== COP9 signalosome complex subunit 4 (Cops4) in Mus musculus (entries 1 to 212 of 424) ==

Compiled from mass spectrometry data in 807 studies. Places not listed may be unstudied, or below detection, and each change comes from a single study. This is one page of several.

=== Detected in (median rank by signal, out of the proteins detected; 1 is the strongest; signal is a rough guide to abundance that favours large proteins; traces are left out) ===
  mini-oocytes | #170 of 6000 (1 study)
  full-grown oocytes | #120 of 3200 (2 studies, 80 to 160)
  2-cell embryo | #140 of 1800 (2 studies, 130 to 160)
  1-cell embryo | #160 of 2000 (2 studies, 150 to 160)
  4-cell embryo | #160 of 1700 (4 studies, 140 to 250)
  MII oocytes | #240 of 3800 (4 studies, 140 to 440)
  metaphase II oocytes | #160 of 1600 (1 study)
  8-cell embryo | #180 of 1900 (4 studies, 110 to 230)
  spermatocytes | #340 of 7000 (1 study)
  late 2-cell embryo | #310 of 5200 (2 studies, 270 to 360)
  peripheral nerve | #240 of 2900 (1 study)
  oocytes | #210 of 2000 (8 studies, middle half 140 to 320)
  germinal vesicle oocytes | #290 of 3800 (2 studies, 160 to 420)
  morula | #240 of 2400 (4 studies, 210 to 290)
  late 1-cell embryo | #370 of 5200 (2 studies, 290 to 450)
  embryo head | #440 of 7400 (1 study)
  spermatogonia | #410 of 5900 (2 studies, 400 to 420)
  lens fiber cells | #260 of 2300 (1 study)
  midbrain | #410 of 5100 (1 study)
  oocytes and preimplantation embryos | #300 of 2600 (1 study)
  B16 cells | #450 of 5600 (1 study)
  embryo | #480 of 5400 (2 studies, 410 to 540)
  somites | #580 of 7500 (1 study)
  anterior presomitic mesoderm | #600 of 7500 (1 study)
  round spermatids | #550 of 6100 (2 studies, 330 to 770)
  head | #540 of 5800 (1 study)
  posterior presomitic mesoderm | #610 of 7400 (1 study)
  lung fibroblasts | #610 of 7100 (1 study)
  diaphragm | #570 of 6100 (1 study)
  lens | #410 of 3100 (2 studies, 280 to 530)
  retinal progenitor cells | #540 of 4700 (1 study)
  LM3 cells | #590 of 5800 (1 study)
  bone marrow-derived macrophages (Mus musculus with Mycobacterium avium) | #370 of 2100 (1 study)
  bEnd.3 cells | #590 of 5300 (2 studies, 520 to 650)
  mammary xenograft tumor (Homo sapiens with Mus musculus) | #730 of 8100 (1 study)
  blastocyst | #520 of 4200 (5 studies, 370 to 1200)
  B16-F10 cells | #700 of 7400 (1 study)
  LLC cells | #610 of 5500 (1 study)
  primary neurons | #800 of 9200 (1 study)
  iKras PDAC cells | #600 of 5100 (1 study)
  rectus femoris muscle | #450 of 2700 (1 study)
  blood progenitor cells | #810 of 8300 (1 study)
  cortical neurons (Mus musculus with West Nile virus) | #620 of 4800 (1 study)
  MPC3 cells | #460 of 2500 (1 study)
  testis | #690 of 5500 (8 studies, middle half 580 to 990)
  pericytes | #660 of 5000 (1 study)
  neural retina | #740 of 6200 (2 studies, 700 to 780)
  muscle | #560 of 3500 (2 studies, 550 to 560)
  Pfa1 cells | #600 of 4100 (1 study)
  CGR8 cells | #750 of 6000 (1 study)
  spinal cord stem cell cultures | #680 of 4900 (1 study)
  cortical cultures | #640 of 4200 (1 study)
  thalamus | #720 of 5200 (2 studies, 710 to 720)
  NIH-3T3 cells | #670 of 4300 (9 studies, middle half 650 to 900)
  cortical cultures (Mus musculus with Human alphaherpesvirus 1) | #670 of 4100 (1 study)
  activated B cells | #930 of 7800 (2 studies, 750 to 1100)
  striatum | #730 of 4700 (11 studies, middle half 670 to 820)
  immortalized macrophages | #750 of 4900 (1 study)
  cardiac outflow tract | #850 of 6200 (1 study)
  forebrain | #740 of 4700 (2 studies, 570 to 920)
  prefrontal cortex | #820 of 5600 (4 studies, 500 to 1300)
  hematopoietic stem cells | #780 of 5100 (2 studies, 440 to 1100)
  alveolar type 2 cells | #670 of 3700 (1 study)
  pluripotent stem cells | #920 of 7000 (1 study)
  liver sinusoidal endothelial cells | #890 of 6500 (1 study)
  MutuDC cells | #890 of 6400 (1 study)
  gastruloids | #790 of 5000 (1 study)
  corpus callosum | #800 of 5100 (2 studies, 750 to 850)
  lymph node T cells | #940 of 7000 (1 study)
  fibroblasts | #900 of 6400 (2 studies, 840 to 960)
  hippocampal graft (Homo sapiens with Mus musculus) | #980 of 7600 (1 study)
  small cell lung cancer cells | #860 of 5700 (1 study)
  nucleus pulposus | #740 of 4300 (1 study)
  E0771 cells | #880 of 6000 (1 study)
  lung tumor | #800 of 5000 (2 studies, 610 to 1000)
  sciatic nerve | #840 of 5500 (6 studies, 270 to 1200)
  pancreatic cancer organoids | #820 of 5100 (1 study)
  skin fibroblasts | #840 of 5400 (1 study)
  ventral tegmental area | #650 of 3200 (1 study)
  CLU177 cells | #760 of 4100 (1 study)
  spleen T cells | #680 of 3300 (1 study)
  ML-1 cells | #990 of 7000 (1 study)
  spinal cord neural stem cells | #870 of 5400 (1 study)
  neural progenitor cells | #810 of 4600 (2 studies, 570 to 1100)
  heart left ventricle | #770 of 4200 (5 studies, 610 to 1800)
  C2C12 cells | #930 of 6100 (2 studies, 700 to 1200)
  peritoneal mast cells | #820 of 4700 (1 study)
  cerebral cortex | #810 of 4500 (15 studies, middle half 630 to 1100)
  preosteoclasts | #900 of 5600 (1 study)
  retina | #670 of 3100 (13 studies, middle half 580 to 940)
  cytotoxic T cells | #990 of 6600 (5 studies, 860 to 1200)
  embryonic fibroblasts | #850 of 4800 (26 studies, middle half 670 to 1100)
  cortico-hippocampal neurons | #750 of 3800 (1 study)
  pancreatic islets | #930 of 5700 (6 studies, 740 to 1100)
  hippocampus | #790 of 4100 (48 studies, middle half 670 to 1000)
  astrocytes | #1000 of 6800 (2 studies, 760 to 1300)
  NCU10K cells | #750 of 3600 (1 study)
  B cells | #980 of 6000 (3 studies, 930 to 1100)
  pre-B cells | #690 of 3000 (2 studies)
  embryonic stem cells | #880 of 4900 (26 studies, middle half 640 to 1100)
  left ventricle | #860 of 4700 (6 studies, 680 to 1200)
  BV-2 cells | #980 of 6000 (5 studies, 940 to 2100)
  spinal cord | #730 of 3300 (6 studies, 540 to 2100)
  epididymal white adipose tissue | #950 of 5500 (4 studies, 550 to 1300)
  CT26 cells | #590 of 2100 (1 study)
  mIMCD-3 cells | #920 of 5100 (2 studies, 740 to 1100)
  CD4+ T cells | #1000 of 6100 (9 studies, middle half 880 to 1300)
  reticulocytes | #580 of 2000 (1 study)
  3T3-L1 adipocytes | #710 of 3000 (1 study)
  tail tendon | #630 of 2300 (1 study)
  preCFU-E bone marrow progenitors | #870 of 4400 (1 study)
  kidney medullary cells | #850 of 4200 (1 study)
  Th2 cells | #1100 of 7200 (2 studies, 860 to 1400)
  muscle satellite cells | #680 of 2700 (1 study)
  right ventricle | #910 of 4800 (4 studies, 730 to 1200)
  ovary | #1100 of 6900 (2 studies, 880 to 1300)
  TtT/GF cells | #580 of 2000 (1 study)
  MEF cells | #950 of 5100 (1 study)
  brain | #880 of 4400 (45 studies, middle half 740 to 1100)
  glomeruli | #1300 of 9700 (1 study)
  cortical neurons | #940 of 4900 (9 studies, middle half 810 to 1100)
  activated CD4+ T cells | #920 of 4600 (2 studies, 800 to 1000)
  frontal cortex | #880 of 4200 (3 studies, 650 to 960)
  quadriceps muscle | #750 of 3100 (3 studies, 600 to 1600)
  Ba/F3 cells | #950 of 4900 (3 studies, 730 to 1100)
  cortex | #780 of 3400 (4 studies, 690 to 1300)
  cardiomyocytes | #850 of 3900 (2 studies, 750 to 950)
  pancreatic epithelial cells | #1000 of 5400 (1 study)
  activated splenocytes | #970 of 5000 (1 study)
  liver endothelial cells | #880 of 4100 (1 study)
  thymus | #1200 of 7800 (3 studies, 740 to 1500)
  hypothalamus | #870 of 3900 (9 studies, middle half 630 to 930)
  preMegE bone marrow progenitors | #920 of 4200 (1 study)
  nucleus accumbens | #580 of 1700 (4 studies, 420 to 730)
  GT1-7 cells | #870 of 3700 (1 study)
  neocortex | #1000 of 5100 (1 study)
  cultured microglia | #1200 of 7000 (1 study)
  Pfa1 embryonic fibroblasts | #630 of 1900 (1 study)
  inhibitory forebrain neurons | #880 of 3800 (1 study)
  spleen B cells | #1100 of 5900 (2 studies, 980 to 1200)
  pancreas | #1200 of 7000 (3 studies, 950 to 1600)
  forebrain excitatory neurons | #990 of 4700 (1 study)
  microglia | #1100 of 6000 (9 studies, middle half 970 to 1500)
  subcutaneous adipose tissue | #1200 of 6200 (2 studies, 890 to 1400)
  neural stem cells | #870 of 3600 (4 studies, 760 to 1300)
  calvarial osteoblasts | #1000 of 4800 (1 study)
  peritoneal exudate cells | #1000 of 4700 (1 study)
  bone marrow pro/pre-B cells | #950 of 4200 (1 study)
  olfactory bulb | #890 of 3600 (3 studies, 570 to 2200)
  cone photoreceptors | #500 of 1100 (1 study)
  neuroblastoma tumor | #1400 of 8200 (2 studies, 1200 to 1500)
  dorsal root ganglion | #1300 of 7900 (3 studies, 1100 to 1400)
  marginal zone B cells | #1000 of 4900 (1 study)
  T cells | #1100 of 5100 (4 studies, 780 to 1300)
  splenic marginal zone B cells | #1100 of 4900 (1 study)
  visceral adipose tissue | #1200 of 6300 (2 studies, 980 to 1400)
  activated T cells | #720 of 2300 (1 study)
  podocytes | #1100 of 5500 (2 studies, 1100 to 1200)
  C2C12 myotubes | #920 of 3700 (4 studies, 650 to 1600)
  immortalized bone marrow-derived macrophages | #1100 of 5100 (3 studies, 540 to 1300)
  Neuro-2a cells | #1100 of 5200 (4 studies, 990 to 1300)
  skeletal muscle | #900 of 3500 (14 studies, middle half 680 to 1100)
  CD8+ T cells | #1200 of 6500 (15 studies, middle half 1000 to 1600)
  orthotopic ovarian tumor | #470 of 930 (1 study)
  rod photoreceptors | #500 of 1100 (1 study)
  gonadal adipose tissue | #1200 of 6400 (1 study)
  cerebellum | #950 of 3600 (11 studies, middle half 900 to 1400)
  embryonic cerebral cortex | #1200 of 6200 (2 studies, 920 to 1600)
  mixed forebrain culture | #910 of 3300 (1 study)
  cultured hippocampal neurons | #1100 of 4400 (1 study)
  T-cell blasts | #1000 of 4100 (1 study)
  cortical thymic epithelial cells | #870 of 2900 (1 study)
  reprogrammed hepatocytes | #990 of 3800 (1 study)
  NSC-34 cells | #1300 of 6300 (1 study)
  bone marrow inflammatory monocytes | #1300 of 6700 (1 study)
  hippocampal neurons | #1400 of 7300 (2 studies, 990 to 1800)
  hippocampal CA pyramidal cell layer | #1000 of 3800 (1 study)
  BMA3.1A7 cells | #1200 of 5500 (1 study)
  blood plasma | #720 of 1900 (2 studies, 570 to 870)
  back skin | #990 of 3600 (1 study)
  sperm | #1100 of 4200 (3 studies, 1000 to 1700)
  dentate gyrus granule cell layer | #1000 of 3700 (1 study)
  RAW264.7 cells | #1200 of 5100 (4 studies, 1000 to 1400)
  bone marrow-derived macrophages | #1200 of 5100 (11 studies, middle half 1100 to 1400)
  colon epithelial cells | #1300 of 5800 (4 studies, 780 to 2800)
  Hoxb8-derived macrophages | #1200 of 5100 (2 studies, 920 to 1500)
  abscess interface (Mus musculus with Staphylococcus aureus) | #800 of 2200 (1 study)
  peritoneal macrophages | #1400 of 6800 (1 study)
  AML12 cells | #1100 of 4100 (3 studies, 970 to 1200)
  colon (Mus musculus with Citrobacter rodentium) | #1200 of 4700 (1 study)
  kidney | #1200 of 5100 (25 studies, middle half 1100 to 1600)
  spleen | #1400 of 6300 (12 studies, middle half 840 to 1600)
  medial forebrain bundle | #670 of 1500 (1 study)
  large intestine | #1500 of 7300 (1 study)
  paw skin | #1500 of 6900 (2 studies, 1300 to 1600)
  Th17 cells | #1200 of 4600 (2 studies, 760 to 1600)
  jejunum | #1400 of 6700 (2 studies, 1100 to 1800)
  lung neutrophils | #1100 of 4000 (2 studies, 750 to 1500)
  medial prefrontal cortex | #860 of 2400 (1 study)
  cardiac endothelial cells | #820 of 2100 (1 study)
  kidney glomerulus | #1700 of 8800 (1 study)
  tenocytes | #1400 of 6200 (1 study)
  AML cells | #1300 of 5600 (1 study)
  primary myoblasts | #1300 of 5000 (2 studies, 1200 to 1300)
  heart infarct border zone | #960 of 2900 (1 study)
  naive CD4+ T cells | #1000 of 3500 (4 studies, 570 to 1400)
  Paneth cells | #1200 of 4600 (1 study)
  soleus muscle | #1200 of 4200 (7 studies, 500 to 1600)
  circle of Willis | #1100 of 4000 (1 study)
  thoracic aorta | #1600 of 7900 (1 study)
  motor cortex | #830 of 2100 (1 study)
  N9 microglia | #1500 of 6300 (1 study)